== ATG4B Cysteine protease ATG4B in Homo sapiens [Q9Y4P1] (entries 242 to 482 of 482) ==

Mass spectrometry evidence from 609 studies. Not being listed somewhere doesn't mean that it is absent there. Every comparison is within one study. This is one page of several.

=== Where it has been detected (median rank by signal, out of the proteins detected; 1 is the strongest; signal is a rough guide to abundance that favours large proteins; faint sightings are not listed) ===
• cultured cancer cells [#3800 of 8300 (1 study)]
• pancreatic duct-like organoids [#2900 of 5000 (2 studies, 2300 to 3600)]
• Panc 10.05 cells [#3100 of 5500 (1 study)]
• mobilized peripheral blood CD34+ cells [#3800 of 8300 (1 study)]
• MDA-MB-468 cells [#3400 of 6700 (3 studies, 3300 to 4600)]
• temporal cortex [#2900 of 4800 (2 studies, 2300 to 3500)]
• pancreatic stellate cells [#2700 of 4200 (1 study)]
• leukemic stem/progenitor cells [#3700 of 7800 (1 study)]
• blood neutrophils [#2900 of 4800 (2 studies)]
• mature monocyte-derived dendritic cells (Homo sapiens with human herpesvirus 1) [#2600 of 3800 (1 study)]
• KG-1 cells [#3300 of 6000 (1 study)]
• endometrium [#2700 of 4000 (1 study)]
• lung tumor [#3500 of 6600 (3 studies, 3100 to 4300)]
• Huh7 cells [#3700 of 7600 (7 studies, 1900 to 4900)]
• colon organoids [#3700 of 7500 (1 study)]
• BJ-5ta cells [#3400 of 6400 (1 study)]
• MCF10A cells [#3700 of 7300 (4 studies, 2700 to 4800)]
• UT-7 cells [#3300 of 5900 (1 study)]
• GSC456 glioblastoma stem cells [#3600 of 7000 (1 study)]
• RS4;11 cells [#3300 of 5800 (1 study)]
• A1847 cells [#2900 of 4400 (1 study)]
• medulloblastoma [#3800 of 7700 (2 studies, 2500 to 5100)]
• A2780 cells [#3800 of 7600 (2 studies, 3700 to 3900)]
• iPSC-derived cardiac cells [#3600 of 6800 (1 study)]
• LM3 cells [#3200 of 5300 (1 study)]
• SNU-C5 cells (Homo sapiens with Escherichia coli) [#4200 of 9100 (1 study)]
• THP-1 macrophages [#3200 of 5200 (4 studies, 2600 to 3600)]
• A549 cells (Homo sapiens with Influenza A virus) [#3300 of 5600 (3 studies, 2500 to 3800)]
• iPSC-derived dopaminergic neurons [#4100 of 8800 (1 study)]
• perirhinal cortex [#3100 of 4900 (1 study)]
• T47D cells [#3400 of 5700 (2 studies, 3000 to 3700)]
• HFFF2 cells (Homo sapiens with Human betaherpesvirus 5) [#3700 of 6800 (1 study)]
• skin tumor [#3600 of 6500 (1 study)]
• limbal epithelial stem cells [#2800 of 4100 (1 study)]
• SNU-C5 cells [#4000 of 8000 (1 study)]
• Huh7 cells (Homo sapiens with Severe acute respiratory syndrome coronavirus 2) [#3900 of 7600 (1 study)]
• A375 cells [#3600 of 6500 (8 studies, middle half 3200 to 4000)]
• Burkitt lymphoma tumor [#3100 of 4900 (1 study)]
• kidney tubular epithelial cells [#4300 of 9200 (1 study)]
• SK-N-BE(2) cells [#3600 of 6600 (2 studies, 3500 to 3800)]
• OPM-2 cells [#4000 of 8100 (1 study)]
• neural progenitor cells [#3800 of 7300 (3 studies, 2600 to 4800)]
• bone marrow mesenchymal stromal cells [#3400 of 5800 (1 study)]
• kidney tubulointerstitium [#3700 of 6800 (1 study)]
• cancer-associated fibroblasts [#3700 of 6700 (2 studies, 3400 to 4000)]
• synovial fibroblasts [#3500 of 6000 (1 study)]
• A549 cells [#3900 of 7300 (17 studies, middle half 2800 to 4400)]
• vertebra [#3400 of 5700 (1 study)]
• U251 cells [#3700 of 6600 (2 studies, 3500 to 3800)]
• testis [#3400 of 5700 (1 study)]
• liver [#3400 of 5400 (5 studies, 320 to 4600)]
• TIG-3 cells [#3700 of 6700 (1 study)]
• peripheral blood leukemia cells [#3400 of 5600 (1 study)]
• iPSC-derived neural cells [#4200 of 8300 (1 study)]
• HMC3 cells [#4100 of 8100 (2 studies, 3900 to 4300)]
• HaCaT cells [#4200 of 8400 (3 studies, 4100 to 4500)]
• Mono-Mac-6 cells [#3500 of 6000 (1 study)]
• BT-20 cells [#3600 of 6000 (2 studies, 1900 to 5200)]
• SK-N-BE(2) cells (Homo sapiens with Human alphaherpesvirus 3) [#3400 of 5600 (1 study)]
• SK-OV-3 cells [#3200 of 4800 (1 study)]
• mesenchymal stem cells [#4000 of 7500 (1 study)]
• hippocampus [#3200 of 4700 (2 studies, 2800 to 3500)]
• foreskin fibroblasts [#3900 of 7200 (1 study)]
• K029A cells [#3800 of 6600 (1 study)]
• KBM-7 cells [#4000 of 7500 (1 study)]
• HPAC cells [#3600 of 6100 (1 study)]
• peripheral blood mononuclear cells [#3600 of 6100 (2 studies, 3200 to 4100)]
• osteosarcoma cells [#3900 of 7100 (1 study)]
• HBEC3-KT cells [#3200 of 4600 (1 study)]
• Merkel cell carcinoma xenograft tumor (Homo sapiens with Mus musculus) [#4800 of 11000 (1 study)]
• SKOV3-IP1 cells [#3700 of 6300 (1 study)]
• trophectoderm-like cells [#4400 of 8600 (1 study)]
• organotypic epidermis [#3800 of 6700 (1 study)]
• NCI-H929 cells [#4300 of 8500 (1 study)]
• LS1034 cells [#4200 of 7900 (1 study)]
• THP-1 cells (Homo sapiens with Semliki Forest virus) [#3400 of 4900 (1 study)]
• PC-3 cells [#4000 of 7200 (6 studies, 2400 to 5100)]
• transplanted colon organoids [#3300 of 4700 (1 study)]
• OCI-AML5 cells [#3700 of 5900 (1 study)]
• CA1 region of hippocampus [#3500 of 5300 (1 study)]
• pelvis [#3500 of 5400 (1 study)]
• lung [#4500 of 8800 (3 studies, 3100 to 5300)]
• bone marrow mesenchymal stem cells [#4000 of 7100 (1 study)]
• pelvis bone marrow [#3600 of 5500 (1 study)]
• SD-1 cells [#3600 of 5700 (1 study)]
• cancer cell lines [#4000 of 6900 (2 studies, 3600 to 4400)]
• neutrophils [#3400 of 5000 (1 study)]
• Hs 578T cells [#3600 of 5500 (1 study)]
• DKFZ-BT66 cells [#3700 of 5700 (1 study)]
• 1BR3-hTERT cells [#4200 of 7400 (1 study)]
• CD8+ CAR-T cells [#3900 of 6400 (1 study)]
• BT-549 cells [#4200 of 7500 (1 study)]
• MM6 cells [#3800 of 5900 (1 study)]
• HFFF2 cells [#4000 of 6700 (1 study)]
• tumor pericytes [#3600 of 5600 (1 study)]
• A549 cells (Homo sapiens with Human adenovirus C serotype 5) [#3700 of 5600 (1 study)]
• skull [#3500 of 5100 (1 study)]
• intestinal epithelial cell monolayers [#3600 of 5500 (1 study)]
• PLB-985 cells [#3800 of 5900 (1 study)]
• gastric cancer cell lines [#4200 of 7500 (1 study)]
• colorectal cancer organoids [#3900 of 6300 (2 studies, 3600 to 4200)]
• vertebra bone marrow [#3600 of 5400 (1 study)]
• skin fibroblasts [#3700 of 5700 (3 studies, 2100 to 3900)]
• liver metastasis [#4100 of 7000 (1 study)]
• SW1990 cells [#4100 of 7000 (1 study)]
• monocyte-derived macrophages [#3800 of 5800 (5 studies, 2000 to 4200)]
• SK-MEL-2 cells [#4000 of 6600 (1 study)]
• ML-2 cells [#3800 of 5800 (1 study)]
• SIG-M5 cells [#3800 of 5800 (1 study)]
• HEL92.1.7 cells [#3800 of 5800 (1 study)]
• cardiac organoids [#4100 of 6600 (1 study)]
• osteoblasts [#4200 of 7100 (1 study)]
• PSN1 cells [#4700 of 8900 (1 study)]
• cervical squamous cell carcinoma cells [#4000 of 6300 (1 study)]
• HFFF-TERT fibroblasts (Homo sapiens with Vaccinia virus) [#4200 of 6900 (2 studies, 3200 to 5200)]
• EOL-1 cells [#3900 of 5900 (1 study)]
• SaOS-2 cells [#4200 of 7000 (1 study)]
• HFFF-TERT fibroblasts [#4200 of 6900 (2 studies, 3100 to 5400)]
• SW1463 cells [#4700 of 8600 (1 study)]
• HT-1080 cells [#4600 of 8200 (3 studies, 3400 to 4600)]
• naive T cells [#3800 of 5400 (1 study)]
• OCI-AML2 cells [#4000 of 6100 (1 study)]
• bone marrow plasma cells [#3900 of 5900 (1 study)]
• MDA-MB-231-LM2 cells [#3800 of 5600 (1 study)]
• MFM223 and MDA-MB-231 cells [#4300 of 6900 (1 study)]
• LPS141 cells [#4200 of 6600 (1 study)]
• jejunal enterocytes [#4100 of 6200 (1 study)]
• SET-2 cells [#4000 of 5900 (1 study)]
• SUM159PT cells [#4200 of 6400 (2 studies, 3900 to 4500)]
• U-87 MG cells [#4600 of 7900 (2 studies, 4400 to 4900)]
• JJN-3 cells [#4800 of 8400 (1 study)]
• iPSC-derived myoblasts [#4000 of 5700 (1 study)]
• ovarian tumor [#4800 of 8100 (2 studies, 4700 to 4900)]
• U937 cells [#4400 of 6800 (2 studies, 4100 to 4700)]
• SK-MEL-147 cells [#4800 of 8000 (1 study)]
• pancreatic tumor [#4800 of 8200 (2 studies, 4800 to 4900)]
• Calu-3 cells (Homo sapiens with Severe acute respiratory syndrome coronavirus 2) [#4600 of 7400 (3 studies, 1900 to 4900)]
• MDA-MB-231 cells [#4700 of 7800 (6 studies, 3600 to 6200)]
• HaCaT cells (Homo sapiens with Human alphaherpesvirus 1) [#4400 of 6600 (1 study)]
• fibroblasts [#4600 of 7300 (3 studies, 1800 to 4800)]
• SKM-1 cells [#4200 of 6000 (1 study)]
• melanoma cells [#4600 of 7400 (1 study)]
• A549 cells (Homo sapiens with Simian adenovirus Y25 with Severe acute respiratory syndrome coronavirus 2) [#4300 of 6400 (1 study)]
• DU145 cells [#4200 of 6000 (1 study)]
• HFFF-TERT fibroblasts (Homo sapiens with Human betaherpesvirus 5) [#4500 of 7000 (2 studies, 3700 to 5400)]
• embryoid bodies [#5300 of 9500 (1 study)]
• A549-hACE2 cells [#4500 of 6700 (1 study)]
• A549-hACE2 cells (Homo sapiens with Severe acute respiratory syndrome coronavirus 2) [#4500 of 6700 (1 study)]
• hepatic stellate cells [#4400 of 6400 (1 study)]
• Huh7 cells (Homo sapiens with SARS coronavirus) [#4400 of 6500 (1 study)]
• ARPE-19 cells [#5100 of 8300 (1 study)]
• LP-1 cells [#5100 of 8100 (1 study)]
• QBI-293 cells [#4700 of 7000 (1 study)]
• synovial membrane [#4700 of 7000 (1 study)]
• liver sinusoidal endothelial cells [#4700 of 6800 (1 study)]
• LNCaP AI cells [#4700 of 6700 (1 study)]
• medulloblastoma tumor [#5200 of 8300 (1 study)]
• CD34+ hematopoietic stem/progenitor cells [#4800 of 7000 (1 study)]
• fibroblasts (Homo sapiens with Murine respirovirus) [#4900 of 7300 (1 study)]
• thoracic aorta [#4700 of 6800 (1 study)]
• A-498 cells [#5000 of 7400 (1 study)]
• giant cell tumor of bone cells [#4900 of 7000 (1 study)]
• NCI-H2030 cells [#5300 of 7900 (1 study)]
• iPSC-derived astrocytes (Homo sapiens with JC polyomavirus) [#5200 of 7600 (1 study)]
• iPSC-derived retinal pigment epithelium [#5200 of 7600 (1 study)]

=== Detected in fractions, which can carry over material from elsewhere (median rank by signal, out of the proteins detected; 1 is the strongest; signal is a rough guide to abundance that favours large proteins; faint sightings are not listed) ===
• THP-1 cells, culture medium [#490 of 2000 (1 study)]
• Jurkat cells, extracellular vesicles [#920 of 3600 (1 study)]
• fibroblasts, cytosol (Homo sapiens with Murine respirovirus) [#1500 of 5900 (1 study)]
• fibroblasts, cytosol [#1600 of 6100 (1 study)]
• HEK293F cells, cytoplasm [#1700 of 5700 (1 study)]

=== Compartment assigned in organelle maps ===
• cytosol [U2OS cells, NCI-H1975 cells, NCI-H727 cells, Flp-In 293 cells, HEK293 cells, SGBS preadipocytes, iPSC-CMs, CFBE41o- cells]

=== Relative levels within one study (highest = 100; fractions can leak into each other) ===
• BT-20 cells 100, HCC38 cells 94, CAL-51 cells 87, MCF7 cells 73, down to T47D cells 50
• MDA-MB-468 cells 100, BT-549 cells 88, MDA-MB-453 cells 82, SUM185PE cells 67, down to HCC1599 cells 49
• HT-29 cells 100, RKO cells 90, induced pluripotent stem cells 29
• THP-1 cells 100, KG-1a cells 94, KG-1 cells 83, RS4;11 cells 80, down to U-937 cells 23
• SH-4 cells 100, SK-MEL-3 cells 99, RPMI-7951 cells 79, SK-MEL-1 cells 51, down to G-361 cells 48
• COR-L24 cells 100, TT cells 48, KYSE-270 cells 7, SU.86.86 cells 6
• HepG2 cells 100, PH5CH hepatocytes 95, HuH-6 cells 95, Huh7 cells 92, down to PLC/PRF/5 cells 40
• MCF7 cells 100, Jurkat cells 83, BLM cells 74, NCI-H1975 cells 72, down to A431 cells 21
• PANC-1 cells 100, MIA PaCa-2 cells 96, AsPC-1 cells 85, Panc 10.05 cells 48, down to SW1990 cells 27
• HepG2 cells 100, Huh-6 cells 95, PH5CH cells 94, Huh7 cells 92, down to PLC/PRF/5 cells 40
• fractions of neural stem cells: cytosol 100, whole 81, nucleus 16

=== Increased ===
• EBV infection (2 days) vs uninfected, in primary B cells isolated from human peripheral blood and cultured: 1.3× (n=3)
• EBV infection (4 days) vs uninfected, in primary B cells isolated from human peripheral blood and cultured: 1.4× (n=3)
• EBV infection (14 days) vs uninfected, in primary B cells isolated from human peripheral blood and cultured: 1.4× (n=3)
• SARS-CoV-2 infection (24 h) vs mock, in human Calu-3 cells: 1.5× (n=3)
• cortical organoids (IDMA medium) vs undifferentiated iPSCs, in 10-week cortical organoids differentiated from human induced pluripotent stem cells vs human induced pluripotent stem cells (UCLiOO017-A-1 line): 1.7× (n=3)
• cortical organoids (BrainPhys medium) vs undifferentiated iPSCs, in 10-week cortical organoids differentiated from human induced pluripotent stem cells vs human induced pluripotent stem cells (UCLiOO017-A-1 line): 2.1× (n=3)
• MG132 vs DMSO in cysteine-free medium, in human HEK293T cells: 1.7× (n=4)
• day 8 vs day 0 of neuronal differentiation, in H9 human embryonic stem cells differentiating into induced neurons by NGN2 induction: 1.5× (n=2)
• day 10 vs day 0 of neuronal differentiation, in H9 human embryonic stem cells differentiating into induced neurons by NGN2 induction: 1.5× (n=2)
• day 12 vs day 0 of neuronal differentiation, in H9 human embryonic stem cells differentiating into induced neurons by NGN2 induction: 1.5× (n=2)
• ATG12 knockout vs wild type, in human H9 embryonic stem cell-derived induced neurons at day 20 of differentiation: 1.3× (n=4)
• day 7 of neuronal induction vs undifferentiated iPSCs, in human iPSC-derived cells carrying doxycycline-inducible NGN2, cultured feeder-free: 1.6× (n=3)
• day 14 of neuronal induction vs undifferentiated iPSCs, in human iPSC-derived cells carrying doxycycline-inducible NGN2, cultured feeder-free: 1.7× (n=3)
• ATP6V1E1 knockdown vs non-targeting control, in lysosomes isolated by Lyso-IP from human K562 CRISPRi cells (total lysosomal extract): 2× (n=3)
• differentiation day 4 (96 h) vs proliferating myoblasts (day -1), in immortalized human KM155C25 skeletal muscle satellite cells: 1.3× (n=3)
• large cell neuroendocrine carcinoma vs adenocarcinoma, in early-stage non-small cell lung cancer tumours: 1.5× (n=10)
• 48 h after enzymatic dissociation vs undissociated monolayer, in human induced pluripotent stem cell-derived retinal pigment epithelium monolayers: 1.3× (n=3)
• rosiglitazone vs DMSO (8 days), in in vitro differentiated human SGBS adipocytes: 1.6× (n=3)
• MZ1-resistant vs parental, in human SUM159 breast cancer cells: 3.1× (n=4)
• temozolomide for 21 days vs untreated, in human U251 glioblastoma cells under continuous temozolomide treatment: 1.7× (n=5)
• 1 nM R1881 for 28 h vs DMSO, in human VCaP prostate cancer cells after 2 days in hormone-deprived medium: 2× (n=3)

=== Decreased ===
• 3D culture vs 2D adherent culture, control shGFP cells, in human A673 Ewing sarcoma cells: 1.3× (n=3)
• Torin vs DMSO, in cultured human cells (FamC set): 1.4× (n=4)
• 120 days of differentiation vs undifferentiated stem cells, in human neocortex-derived neuroepithelial stem cell cultures: 2.1× (n=2)
• cerebral amyloid angiopathy vs non-demented controls (Braak 0-3), in frontal cortex tissue homogenates from human donors: 1.9× (n=5)
• cPDS vs untreated, in human HEK293T cells: 1.6× (n=5)
• day 20 of HC3X differentiation vs day 0 undifferentiated, in human induced pluripotent stem cells undergoing hepatogenic differentiation: 1.7× (n=4)
• day 7 of differentiation vs day 0 iPSCs, in human Ff-I01 iPSCs differentiated into hepatocyte-like cells in 2D culture: 1.7× (n=3)
• day 9 of differentiation vs day 0 iPSCs, in human Ff-I01 iPSCs differentiated into hepatocyte-like cells in 2D culture: 1.5× (n=3)
• day 11 of differentiation vs day 0 iPSCs, in human Ff-I01 iPSCs differentiated into hepatocyte-like cells in 2D culture: 2× (n=3)
• day 13 of differentiation vs day 0 iPSCs, in human Ff-I01 iPSCs differentiated into hepatocyte-like cells in 2D culture: 2.3× (n=3); this study has 2 more such comparisons
• chronic BRAF-inhibitor resistant vs parental, both DMSO-treated, in human K029A melanoma cells: 1.3× (n=3)
• IFN-γ (48 h) vs no IFN-γ, both with PTP4A1 siRNA, in human NCI-H1944 lung adenocarcinoma cells: 1.6× (n=3)
• radioresistant OE33R vs parental radiosensitive OE33P, in human OE33 oesophageal adenocarcinoma cells: 1.9× (n=4)
• day 59 duct-like organoids vs day 13 pancreatic progenitors, in pancreatic cells differentiated in vitro from human embryonic stem cell line HUES8: 1.7× (n=3)
• 5 uM brequinar (24 h) vs DMSO, in human PaTu-8902 pancreatic cancer cells: 1.5× (n=3)
• 500 nM brequinar (7 days) vs DMSO, in human PaTu-8902 pancreatic cancer cells: 1.5× (n=3)
• 5 uM brequinar (7 days) vs DMSO, in human PaTu-8902 pancreatic cancer cells: 1.5× (n=3)
• 5 uM brequinar (24 h) vs DMSO, in human PaTu-8988T pancreatic cancer cells: 1.5× (n=3)
• erythrocytes vs circulating reticulocytes, in human erythrocytes isolated from peripheral blood vs human circulating reticulocytes isolated from peripheral blood: 2.9× (n=4)
• etoposide-resistant WERI-ETOR vs parental WERI-RB1, in human WERI-RB1 retinoblastoma cells: 1.6× (n=5)

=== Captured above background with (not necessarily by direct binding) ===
• FLAG-GABARAPL1 pull-down vs control, in anti-FLAG pull-downs from human HEK293T cells: quantified only in GABARAPL1 WT (n=2)
• GFP-GABARAP pull-down vs GFP-3xFLAG alone, in anti-GFP pull-downs from human MCF-7 cells expressing doxycycline-induced GFP-tagged proteins: quantified only in GABARAP (n=4)
• GFP-GABARAPL2 pull-down vs GFP-3xFLAG alone, in anti-GFP pull-downs from human MCF-7 cells expressing doxycycline-induced GFP-tagged proteins: quantified only in GABARAPL2 (n=4)
• GFP-LC3B pull-down vs GFP-3xFLAG alone, in anti-GFP pull-downs from human MCF-7 cells expressing doxycycline-induced GFP-tagged proteins: quantified only in LC3B (n=4)

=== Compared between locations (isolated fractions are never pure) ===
• nucleus vs cytosol, resting cells, in Homo sapiens CD4+ T cells: 6.3× lower (n=3)
• membrane/organelle fraction vs cytosol, resting cells, in Homo sapiens CD4+ T cells: 4.1× lower (n=3)
• nuclear fraction vs cytoplasmic fraction, in Homo sapiens HEK293F cells: 5.7× lower (n=4)
• microsomes vs cell lysate, in human HEK293T cells expressing cleavable epitope-tagged REEP5: 1.7× higher (n=3)
• HLE cells vs PH5CH hepatocytes, in Homo sapiens: 1.8× lower (n=3)
• HT-29 cells vs iPSCs, in Homo sapiens: 3.4× higher (n=3)
• neurites vs somata, wild-type ZNF804A, in Homo sapiens iPSC-derived cortical neurons: 4.5× higher (n=5)
• nucleus vs whole cell input, in human neural stem cells: 4.2× lower (n=4)
• nucleus vs cytosol, in human neural stem cells: 5.7× lower (n=4)
• RKO cells vs iPSCs, in Homo sapiens: 3× higher (n=3)

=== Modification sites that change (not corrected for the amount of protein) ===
• S383 phosphorylation (Q9Y4P1): CRP-XL (10 µg/ml, 5 min) vs resting, in washed blood platelets from healthy adult volunteers: 1.3× lower (n=5)
• S383 phosphorylation (Q9Y4P1): cisplatin for 24 h vs untreated, V5-CT45 cells, in human OVCAR5 ovarian cancer cells: 2.3× lower (n=4)
• S383 phosphorylation (Q9Y4P1): 2 µM rosiglitazone vs solvent control, in differentiated human SGBS adipocytes at day 12: 3.6× higher (n=4)
• S383 phosphorylation (Q9Y4P1): MRTX1257 (72 h) vs DMSO, in human SW837 colorectal cancer cells: 2.5× lower (n=4)